# Escherichia coli thrA Bifunctional aspartokinase/homoserine dehydrogenase 1 [P00561]

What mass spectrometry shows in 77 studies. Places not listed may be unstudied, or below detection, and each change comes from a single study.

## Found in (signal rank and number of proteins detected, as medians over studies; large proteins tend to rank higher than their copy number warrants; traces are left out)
* cultured cells (Escherichia coli with Escherichia virus T7) | no. 430 of 2700 (1 study)
* cultured cells | no. 350 of 1700 (63 studies, middle half 170 to 600)
* cultured cells (Escherichia coli with Piromyces finnis) | no. 330 of 1600 (1 study)
* cultured cells (Escherichia coli with Escherichia phage hildybeyeler) | no. 630 of 2400 (1 study)
* biofilm | no. 840 of 2100 (2 studies, 720 to 970)
* adhered cells | no. 640 of 1000 (1 study)
* SNU-C5 cells (Homo sapiens with Escherichia coli) | no. 5600 of 9100 (1 study)

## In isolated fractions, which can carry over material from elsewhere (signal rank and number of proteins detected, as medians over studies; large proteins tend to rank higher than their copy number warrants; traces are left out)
* cultured cells, protein aggregates | no. 4 of 2400 (1 study)
* culture medium (Escherichia phage lambda with Escherichia coli) | no. 91 of 1500 (1 study)
* cultured cells, soluble fraction | no. 110 of 2100 (1 study)
* cultured cells, membrane vesicles, gradient fraction 8 | no. 130 of 2000 (1 study)
* cultured cells, membrane vesicles | no. 120 of 1500 (1 study)
* cultured cells, membrane vesicles, gradient fraction 10 | no. 120 of 1100 (1 study)
* cultured cells, OOPS interphase | no. 130 of 1100 (1 study)
* cultured cells, membrane vesicles, gradient fraction 7 | no. 190 of 2000 (1 study)
* cultured cells, membrane vesicles, gradient fraction 11 | no. 190 of 1900 (1 study)
* cultured cells, membranes | no. 190 of 1600 (2 studies, 140 to 240)
* cultured cells, ribosomes | no. 76 of 260 (1 study)
* cultured cells, soluble high molecular weight fraction | no. 210 of 1800 (1 study)
* cultured cells, membrane vesicles, gradient fraction 6 | no. 270 of 2000 (1 study)
* cultured cells, Tris-soluble fraction | no. 190 of 830 (1 study)
* cultured cells, membrane vesicles, gradient fraction 5 | no. 350 of 2000 (1 study)
* cultured cells, membrane vesicles, gradient fraction 3 | no. 350 of 1600 (1 study)
* cultured cells, membrane vesicles, gradient fraction 4 | no. 410 of 2000 (1 study)
* cultured cells, insoluble fraction | no. 420 of 1600 (2 studies, 250 to 590)

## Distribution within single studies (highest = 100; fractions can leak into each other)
* fractions of cultured cells: membrane vesicles, gradient fraction 8 100, membrane vesicles 99, membrane vesicles, gradient fraction 7 74, membrane vesicles, gradient fraction 10 74, down to membrane vesicles, gradient fraction 3 44
* fractions of cultured cells: Tris-soluble fraction 100, Tris/SDS-soluble fraction 75, Tris/Triton X-100-soluble fraction 29

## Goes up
* Escherichia coli K-12 DH5α cells grown in M9LB medium | early stationary phase vs exponential phase | 1.4-fold (n=3)
* OOPS interphase (protein-RNA adducts) from UV-cross-linked Escherichia coli K-12 DH5α cells grown in M9LB medium | early stationary phase vs exponential phase | 1.7-fold (n=3)
* Escherichia coli ATCC 25922 grown to early stationary phase in Mueller-Hinton broth | nitroxoline-resistant mutant M7 vs wild type | 1.5-fold (n=4)
* Escherichia coli K-12 MG1655 cultures | 5x rnpA49 amplification vs rnpA49 parent, both at 30 C | 1.5-fold (n=2)
* formatotrophic engineered Escherichia coli strains carrying a mevalonate pathway plasmid, grown on formate and glucose | K4M-derived strains (cnFDH) vs K4e parent (psFDH), during mevalonate production | 2.1-fold (n=4)
* engineered formatotrophic Escherichia coli K4 strains carrying the mevalonate pathway plasmid | K4M* strain vs K4e parental strain, during mevalonate production | 2-fold (n=4)
* engineered formatotrophic Escherichia coli K4 strains carrying the mevalonate pathway plasmid | evolved K4Me1 vs K4e parental strain, during mevalonate production | 2.3-fold (n=4)
* engineered formatotrophic Escherichia coli K4 strains carrying the mevalonate pathway plasmid | evolved K4Me2 vs K4e parental strain, during mevalonate production | 1.8-fold (n=4)
* engineered E. coli strain MX203 cultures | 0.05 mM IPTG vs no IPTG, phaB plasmid | 1.6-fold (n=3)
* engineered E. coli strain MX203 cultures | 0.5 mM IPTG vs no IPTG, phaB plasmid | 1.8-fold (n=3)
* human SNU-C5 colorectal cancer cells | EPEC-0 infection (2 h) vs uninfected | 4.2-fold (n=2)
* human SNU-C5 colorectal cancer cells | EPEC-1 infection (2 h) vs uninfected | 22-fold (n=2)
* human SNU-C5 colorectal cancer cells | EPEC-2 infection (2 h) vs uninfected | 17-fold (n=2)
* human SNU-C5 colorectal cancer cells | EPEC-1 TirAA infection (2 h) vs uninfected | 26-fold (n=2)

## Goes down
* Escherichia coli MG1655 cells grown in LB | dnaKJ deletion vs wild type | 1.6-fold (n=2)
* Escherichia coli K-12 cells | norvaline added vs no addition, editing-deficient IleRS with clpB deletion | 1.6-fold (n=4)
* Escherichia coli K-12 cells | norvaline added vs no addition, editing-deficient IleRS | 1.8-fold (n=4)
* Escherichia coli BW25113 total proteome | combined ettA, uup, yheS and ybiT deletion vs wild type | 1.6-fold (n=2)
* extraintestinal pathogenic Escherichia coli strain UTI89 grown in LB to mid-log phase | miaA deletion vs wild type | quantified only in wild type (n=3)
* Escherichia coli MG1655 cultures grown to mid-log phase | relA spoT double mutant vs wild type | 2.1-fold (n=3)
* Escherichia coli K-12 DH5α cells grown in M9LB medium | exponential phase vs lag phase | 2-fold (n=3)
* OOPS interphase (protein-RNA adducts) from UV-cross-linked Escherichia coli K-12 DH5α cells grown in M9LB medium | exponential phase vs lag phase | 2.1-fold (n=3)
* Escherichia coli K-12 MG1655 cells grown in Gutnick minimal medium and nitrogen-starved for 24 h | sdsR deletion vs wild type | 1.8-fold (n=3)
* Escherichia coli ATCC 25922 grown to early stationary phase in Mueller-Hinton broth | nitroxoline-resistant mutant M1 vs wild type | 2.6-fold (n=4)
* Escherichia coli ATCC 25922 grown to early stationary phase in Mueller-Hinton broth | nitroxoline-resistant mutant M10 vs wild type | 4.8-fold (n=4)
* Escherichia coli BW25113 cells grown anaerobically in LB with nitrate | tusA deletion vs wild type | 11-fold (n=3)
* Escherichia coli BW25113 cells grown anaerobically in LB with nitrate | mnmA deletion vs wild type | 5.3-fold (n=3)
* Escherichia coli ATCC 25922 cells grown in LB to early stationary phase | corramycin (0.125x MIC) vs DMSO | 3.2-fold (n=4)
* engineered formatotrophic Escherichia coli K4 strains | evolved K4Me2 vs K4e parental strain | 1.7-fold (n=3)
* Escherichia coli BW25113 cells grown in M9 minimal medium | glucose plus casamino acids vs glucose only, wild type | 4.8-fold (n=3)
* Escherichia coli BW25113 cells grown in M9 minimal medium | glucose plus casamino acids vs glucose only, argR deletion | 3.2-fold (n=3)
* Escherichia coli cells grown in M9 minimal medium | strain LY177 vs strain BW25113, both in glucose | 1.6-fold (n=3)
* Escherichia coli cells grown in M9 minimal medium | glucose plus casamino acids vs glucose only, strain LY177 | 2.4-fold (n=3)

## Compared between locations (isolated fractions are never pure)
* Escherichia coli K-12 MG1655 cells grown in LB to early stationary phase | Tris/Triton X-100-soluble fraction vs Tris-soluble fraction | 2.4-fold lower (n=3)